Homo sapiens IFT20 – Intraflagellar transport protein 20 homolog

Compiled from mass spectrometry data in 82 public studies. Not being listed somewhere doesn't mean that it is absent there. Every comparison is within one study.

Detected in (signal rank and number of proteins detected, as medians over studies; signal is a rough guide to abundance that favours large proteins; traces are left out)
  K029A cells [rank 2000 of 6300 (1 study)]
  bronchoalveolar lavage fluid [rank 2100 of 4600 (1 study)]
  sperm [rank 2300 of 5000 (5 studies, 1200 to 4800)]
  colon organoids [rank 2800 of 6800 (1 study)]
  HL-60 cells [rank 2300 of 3800 (1 study)]
  MOLM-13 cells [rank 2500 of 3800 (1 study)]
  QBI-293 cells [rank 3300 of 7000 (1 study)]
  HEK293T cells [rank 3600 of 7600 (4 studies, 2500 to 4400)]
  bone marrow mesenchymal stromal cells [rank 3300 of 5800 (1 study)]
  jejunal enterocytes [rank 3400 of 6200 (1 study)]
  MRC-5 cells (Homo sapiens with Simian adenovirus Y25 with Severe acute respiratory syndrome coronavirus 2) [rank 3400 of 5900 (1 study)]
  MRC-5 cells [rank 3500 of 5900 (1 study)]
  synovial fibroblasts [rank 3500 of 6000 (1 study)]
  MCF-7 cells [rank 3900 of 7400 (1 study)]
  Hs 578T cells [rank 3500 of 5800 (1 study)]
  differentiated neural progenitor cells [rank 3600 of 5900 (1 study)]
  iPSC-derived dopaminergic neurons [rank 4400 of 8800 (1 study)]
  jejunal mucosa [rank 3800 of 6400 (1 study)]
  K562 cells [rank 3300 of 4900 (3 studies, 2100 to 5600)]
  HMC3 cells [rank 4300 of 8200 (1 study)]
  LM2 cells [rank 4000 of 7100 (1 study)]
  SU.86.86 cells [rank 4400 of 7900 (1 study)]
  COR-L24 cells [rank 4600 of 8500 (1 study)]
  A549 cells [rank 4400 of 7600 (4 studies, 3100 to 6000)]
  dermal fibroblasts [rank 3900 of 5900 (1 study)]
  embryonic stem cells [rank 4300 of 7200 (1 study)]
  HEK293 cells [rank 4500 of 8000 (4 studies, 3100 to 6200)]
  A549 cells (Homo sapiens with Simian adenovirus Y25 with Severe acute respiratory syndrome coronavirus 2) [rank 4100 of 6400 (1 study)]
  testis [rank 4000 of 5700 (1 study)]
  1BR3-hTERT cells [rank 4500 of 7400 (1 study)]
  KYSE-270 cells [rank 4900 of 8300 (1 study)]
  PC-3 cells [rank 5100 of 9000 (1 study)]
  hTERT RPE-1 cells [rank 4600 of 7100 (1 study)]
  dermal microvascular endothelial cells [rank 4500 of 6700 (2 studies)]
  valve interstitial cells [rank 4800 of 7600 (1 study)]
  MDA-MB-231 cells [rank 5400 of 9500 (2 studies, 4300 to 6500)]
  cholangiocytes [rank 4900 of 7500 (1 study)]
  mobilized peripheral blood CD34+ cells [rank 5200 of 8300 (1 study)]
  SW480 cells [rank 5200 of 8500 (1 study)]
  MD55A3 cells [rank 5000 of 7700 (1 study)]
  cerebral organoids [rank 5100 of 7800 (1 study)]
  1321N1 cells [rank 6100 of 11000 (1 study)]
  lentoid bodies [rank 5500 of 8700 (1 study)]
  MV4-11 cells [rank 5100 of 7400 (1 study)]
  LNCaP cells [rank 5600 of 8800 (1 study)]
  NCI-H660 cells [rank 5800 of 9500 (1 study)]
  Flp-In 293 cells [rank 5400 of 7700 (1 study)]
  PANC-1 cells [rank 5400 of 7800 (1 study)]
  leukemic stem/progenitor cells [rank 5500 of 7800 (1 study)]
  MDA-MB-468 cells [rank 6600 of 11000 (1 study)]
  iPSC-derived cardiomyocytes [rank 6700 of 11000 (1 study)]
  iPSC-derived macrophages [rank 6300 of 9100 (1 study)]
  SK-MEL-28 cells [rank 7000 of 11000 (1 study)]

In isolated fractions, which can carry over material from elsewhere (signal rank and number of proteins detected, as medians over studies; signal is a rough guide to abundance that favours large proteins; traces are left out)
  ARPE-19 cells, extracellular vesicles [rank 280 of 1700 (1 study)]

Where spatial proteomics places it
  nucleosol (UniProt gives Golgi and cytoplasm) [HCC827 cells]
  nucleus (UniProt gives Golgi and cytoplasm) [NCI-H1975 cells]
  golgi apparatus [HEK293 cells]

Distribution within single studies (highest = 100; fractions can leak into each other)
  T47D cells 100, MDA-MB-157 cells 66, CAL-51 cells 61, HCC38 cells 60, down to HCC1143 cells 41
  COR-L24 cells 100, SU.86.86 cells 87, KYSE-270 cells 68, TT cells 32

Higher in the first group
  6 Gy irradiation (48 h) vs untreated, in PBRM1 knockout cells — human 1BR3-hTERT immortalized fibroblasts — 1.4× (n=2)
  vemurafenib (24 h) vs untreated — human A375 melanoma cells — 1.6× (n=3)
  LPS (24 h) vs untreated — differentiated polarized monolayers of human ARPE-19 cells — 1.3× (n=3)
  heat shock vs control — crude chromatin fraction of human HEK293 cells — 2.1× (n=3)
  heat shock followed by recovery vs control — crude chromatin fraction of human HEK293 cells — 1.7× (n=3)
  AOX expression in COX6B1 knockout vs COX6B1 knockout — human HEK293 cells — 1.8× (n=3)
  Inflachromene (5 days) vs untreated — proliferative early-passage human IMR90 lung fibroblasts — quantified only in Inflachromene (n=3)
  DMAG-17 (3 days) vs untreated — proliferative early-passage human IMR90 lung fibroblasts — 1.7× (n=3)
  replicative senescence vs proliferative cells — human IMR90 lung fibroblasts — 1.8× (n=4)
  day 1 vs day 0 of neuronal differentiation — H9 human embryonic stem cells differentiating into induced neurons by NGN2 induction — 1.3× (n=2)
  day 2 vs day 0 of neuronal differentiation — H9 human embryonic stem cells differentiating into induced neurons by NGN2 induction — 1.3× (n=2)
  day 4 vs day 0 of neuronal differentiation — H9 human embryonic stem cells differentiating into induced neurons by NGN2 induction — 1.7× (n=2)
  day 6 vs day 0 of neuronal differentiation — H9 human embryonic stem cells differentiating into induced neurons by NGN2 induction — 2.1× (n=2); this study has 3 more such comparisons
  day 17 of differentiation vs day 0 iPSCs — human Ff-I01 iPSCs differentiated into hepatocyte-like cells in 2D culture — 1.9× (n=2)
  PUM2 siRNA vs non-targeting siRNA — human KGN granulosa tumor cells — 1.9× (n=3)
  5 uM brequinar (7 days) vs DMSO — human PaTu-8902 pancreatic cancer cells — 1.7× (n=3)
  day 3 vs day 0 of neuronal induction, 2D culture — human ReNcell neural stem cells differentiated into neurons — 1.4× (n=2)
  day 8 vs day 0 of neuronal induction, 2D culture — human ReNcell neural stem cells differentiated into neurons — 1.5× (n=2)
  CDS2 knockout vs control sgRNA — human SK-MEL-2 melanoma cells — 1.9× (n=4)

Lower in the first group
  CR-1-31-B (10 nM, 36 h) vs DMSO — BRAF-inhibitor-resistant human A375R melanoma cells selected with PLX4032 — 2× (n=4)
  STIL vs FOXJ1-negative epithelium — laser-microdissected epithelial cells from human fallopian tube lesions and high-grade serous carcinoma — 2.3× (n=8)
  invasive carcinoma vs FOXJ1-negative epithelium — laser-microdissected epithelial cells from human fallopian tube lesions and high-grade serous carcinoma — 1.7× (n=6)
  CB039 (24 h) vs DMSO — human HCT-116 colon cancer cells — 1.8× (n=4)
  BI03058451 (1 µM, 24 h) vs DMSO — human HEK293 cells — 1.4× (n=3)
  COX6B1 knockout vs wild type — human HEK293 cells — 1.8× (n=3)
  day 60 vs day 5 of maturation, wild type — human iPSC-derived cardiomyocytes — 5.7× (n=3)
  co-culture with neural progenitor cells vs spheroids alone — human MCF-7 breast cancer cells FACS-sorted from 3D spheroids — 1.6× (n=4)
  JNJ-64619178 plus indisulam (96 h) vs DMSO — human PSN1 pancreatic cancer cells — 1.5× (n=8)
  500 nM decitabine vs untreated — human SKOV3-IP1 ovarian cancer cells — quantified only in control (n=3)

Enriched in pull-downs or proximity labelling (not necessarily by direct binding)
  miniTurbo-NEDD4-1 proximity labeling vs miniTurbo alone — streptavidin pull-downs of biotinylated proteins from human T-REx Flp-In HEK293 cells expressing Flag-miniTurbo — 7.2× (n=2)
  FLAG-TTC30A pull-down vs untagged Cas9 control pull-down — anti-FLAG pull-downs from human HEK293T cells — quantified only in FLAG-TTC30A (n=6)
  FLAG-TTC30B pull-down vs untagged Cas9 control pull-down — anti-FLAG pull-downs from human HEK293T cells — quantified only in FLAG-TTC30B (n=6)
  FLAG-TTC30A pull-down vs untagged control — anti-FLAG pull-downs from human HEK293T cells, serum starved for 16 h — quantified only in FLAG-TTC30A (n=6)
  FLAG-TTC30B pull-down vs untagged control — anti-FLAG pull-downs from human HEK293T cells, serum starved for 16 h — quantified only in FLAG-TTC30B (n=6)
  LCA5 pull-down vs RAF1 control pull-down, in Cas9 control cells — Strep/FLAG-tag pull-downs from human HEK293T cells — quantified only in control LCA5 (n=4)
  IFT88 pull-down vs RAF1 control pull-down, in Cas9 control cells — Strep/FLAG-tag pull-downs from human HEK293T cells — quantified only in control IFT88 (n=4); this study has 2 more such comparisons
  BioID-Myc-EYA4 pull-down vs BioID-Myc alone — streptavidin pull-downs of biotinylated proteins from human HEK293T cells expressing BioID-Myc constructs — 3.2× (n=4)
  TTC30A wild type pull-down vs control-transfected cells — Strep-Tactin pull-downs from human HEK293T cells — quantified only in TTC30A wt (n=6)
  TTC30B wild type pull-down vs control-transfected cells — Strep-Tactin pull-downs from human HEK293T cells — quantified only in TTC30B wt (n=6)

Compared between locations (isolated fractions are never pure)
  membrane/organelle fraction vs cytosol, resting cells — Homo sapiens CD4+ T cells — 2.5× higher (n=3)
  FOXJ1-positive vs FOXJ1-negative epithelium — laser-microdissected epithelial cells from human fallopian tube lesions and high-grade serous carcinoma — 3.2× higher (n=25)